# CAR 20:0

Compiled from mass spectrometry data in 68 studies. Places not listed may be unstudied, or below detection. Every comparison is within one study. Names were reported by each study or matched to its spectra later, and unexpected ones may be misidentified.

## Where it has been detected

- liver (Mus musculus) — 7 studies
- blood serum (Homo sapiens) — 6 studies
- feces (Homo sapiens) — 4 studies
- blood plasma (Mus musculus) — 4 studies
- cerebral cortex (Mus musculus) — 4 studies
- blood plasma (Homo sapiens) — 3 studies
- brain (Mus musculus) — 3 studies
- blood serum (Mus musculus) — 3 studies
- hypothalamus (Mus musculus) — 3 studies
- liver (Rattus norvegicus) — 3 studies
- head (Drosophila melanogaster) — 2 studies
- blood (Homo sapiens) — 2 studies
- left ventricle (Homo sapiens) — 2 studies
- kidney (Mus musculus) — 2 studies
- skeletal muscle (Mus musculus) — 2 studies
- basal ganglia (Mus musculus) — 2 studies
- cerebellum (Mus musculus) — 2 studies
- hippocampus (Mus musculus) — 2 studies
- medulla (Mus musculus) — 2 studies
- midbrain (Mus musculus) — 2 studies
- olfactory bulb (Mus musculus) — 2 studies
- pons (Mus musculus) — 2 studies
- thalamus (Mus musculus) — 2 studies
- lung (Mus musculus) — 2 studies
- hippocampus (Rattus norvegicus) — 2 studies
- blood plasma (Rattus norvegicus) — 2 studies
- feces (microbial community with Homo sapiens) — 2 studies
- skeletal muscle (Danio rerio) — 1 study
- larva (Danio rerio) — 1 study
- whole body (Haemonchus contortus) — 1 study
- GSC 8-11 cells (Homo sapiens) — 1 study
- skeletal muscle (Homo sapiens) — 1 study
- muscle (Homo sapiens) — 1 study
- blood serum (Homo sapiens with Plasmodium falciparum) — 1 study
- intestinal lumen (Homo sapiens) — 1 study
- stool (Homo sapiens) — 1 study
- superior frontal grey matter (Homo sapiens) — 1 study
- superior frontal white matter (Homo sapiens) — 1 study
- superior parietal grey matter (Homo sapiens) — 1 study
- superior parietal white matter (Homo sapiens) — 1 study
- thyroid (Homo sapiens) — 1 study
- HT-29 spheroids (Homo sapiens) — 1 study
- temporal cortex (Brodmann area 38) (Homo sapiens) — 1 study
- red blood cells (Homo sapiens) — 1 study
- brown adipose tissue (Mus musculus) — 1 study
- ear skin (Mus musculus) — 1 study
- small intestine (Mus musculus) — 1 study
- bone marrow (Mus musculus) — 1 study
- cecal contents (Mus musculus) — 1 study
- nucleus accumbens (Mus musculus) — 1 study
- epididymal adipose tissue (Mus musculus) — 1 study
- small intestine contents (Mus musculus) — 1 study
- retina (Mus musculus) — 1 study
- intestinal epithelial cells (Mus musculus) — 1 study
- heart (Mus musculus) — 1 study
- lung (Mus musculus with Mycobacterium tuberculosis) — 1 study
- CAR-T cells (Mus musculus) — 1 study
- liver tumor (Mus musculus) — 1 study
- feces (Mus musculus) — 1 study
- extensor digitorum longus muscle (Mus musculus) — 1 study
- soleus muscle (Mus musculus) — 1 study
- bone marrow-derived macrophages (Mus musculus) — 1 study
- infected red blood cells (Plasmodium falciparum with Homo sapiens) — 1 study
- intestine (Rattus norvegicus) — 1 study
- cortex (Rattus norvegicus) — 1 study
- hypothalamus (Rattus norvegicus) — 1 study
- gastrocnemius muscle (Rattus norvegicus) — 1 study
- skeletal muscle (vastus lateralis) (Rattus norvegicus) — 1 study
- heart (Rattus norvegicus) — 1 study
- kidney (Rattus norvegicus) — 1 study
- adrenal gland (Rattus norvegicus) — 1 study
- colon (Rattus norvegicus) — 1 study
- spleen (Rattus norvegicus) — 1 study
- ovary (Rattus norvegicus) — 1 study
- lung (Rattus norvegicus) — 1 study
- small intestine (Rattus norvegicus) — 1 study
- brown adipose tissue (Rattus norvegicus) — 1 study
- white adipose tissue (Rattus norvegicus) — 1 study
- vena cava (Rattus norvegicus) — 1 study

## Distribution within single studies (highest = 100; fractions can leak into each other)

- Mus musculus: pons 100, medulla 93, thalamus 67, cerebellum 65, down to hippocampus 23

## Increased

- high-fat diet vs normal chow — blood plasma of adult male C57BL/6J mice — 1.6× (n=6)
- night (ZT17) vs day (ZT5) in db/m mice — EDTA blood plasma of 10-month-old male db/m mice — 2.2× (n=3)
- high-fat diet vs normal diet — serum of 6-week-old female CB-17 SCID mice — 1.8× (n=5)
- high-fat diet (placebo water) vs chow diet — cecal contents of 129S1/SvImJ mice — 3.4× (n=4)
- Dars2 knockout vs control, both Dars2 fl/fl mice given tamoxifen — intestinal epithelial cells from the proximal small intestine of adult Dars2 fl/fl mice — 500× (n=8)
- ndufs2-/- vs wild type — whole 7-day-old zebrafish larvae — 1.9× (n=3)
- GalNAc-siChREBP vs GalNAc-siCtrl — liver of male obese-prone CD Sprague Dawley rats fed a high-fat/high-sucrose diet — 2.5× (n=4)
- FTD with GRN mutation vs controls — postmortem superior frontal grey matter of human brain — 3.5× (n=6)

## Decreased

- 8 weeks of endurance training vs sedentary control, females — adrenal gland of young adult female F344 rats — 1.7× (n=5)
- db/db diabetic vs db/m control, both at night (ZT17) — EDTA blood plasma of 10-month-old male db/db mice vs EDTA blood plasma of 10-month-old male db/m mice — 3× (n=3)
- male vs female, sedentary controls — blood plasma of adult male F344 rats vs blood plasma of adult female F344 rats — 1.7× (n=5)
- Plasmodium falciparum malaria vs before infection — serum of children — 1.8× (n=99)
- gallstone disease with Liver-Gallbladder Damp-Heat syndrome vs healthy — serum of adult humans with gallstone disease vs serum of adult humans — 2.3× (n=28)
- vancomycin vs placebo, both on high-fat diet — cecal contents of 129S1/SvImJ mice — 4.4× (n=4)
- vancomycin vs placebo, both on high-fat diet — cecal contents of C57BL/6J mice — 2.2× (n=4)
- vegetarian vs omnivore diet — stool of healthy adult human donors — 9.7× (n=8)
- vegan diet vs omnivore diet — stool of healthy adult volunteers — 8.2× (n=8)
- high-cellulose purified diet vs low-fiber purified diet, both with anti-PD-1 — feces of female C57BL/6J mice bearing subcutaneous tumors — 6× (n=6)
- ACADM knockdown (shACADM4) vs scrambled shRNA — human GSC 8-11 glioblastoma stem-like cells — 3.2× (n=4, technical repeats)
- ACADM knockdown (shACADM6) vs scrambled shRNA — human GSC 8-11 glioblastoma stem-like cells — 2× (n=4, technical repeats)
- ACADM shRNA knockdown vs scrambled shRNA — human GSC 8-11 glioma stem cells — 2.3× (n=4, technical repeats)
- cerulenin (IC50, 48 h) vs control — human HCT 116 colorectal cancer spheroids — 2.3× (n=5)
- aged (112 weeks) vs young (8 weeks) — liver of male C57BL/6J mice — 2.3× (n=5)
- 42 days of cold storage vs 1 day — leukodepleted packed red blood cells from healthy adult donors in ACD-A/AS-3 additive solution, cold-stored — 1.7× (n=6)
- aged (112 weeks) vs young (8 weeks) — femoral muscle of male C57BL/6J mice — 2× (n=5)

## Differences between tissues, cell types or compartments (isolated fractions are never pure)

- cerebellum vs cerebral cortex — brain regions of 92-week-old wild-type C57BL/6N mice — 1.8× higher (n=16)